# GLYMA_02G199700, UBC core domain-containing protein, Glycine max

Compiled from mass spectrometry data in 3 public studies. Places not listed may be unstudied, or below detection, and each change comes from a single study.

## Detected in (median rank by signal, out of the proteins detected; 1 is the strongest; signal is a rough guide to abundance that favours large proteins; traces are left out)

  root; #1000 of 5500 (1 study)
  radicle; #820 of 3100 (1 study)
  miso (microbial community with Glycine max); #750 of 1200 (1 study)
  tofu; #930 of 1300 (1 study)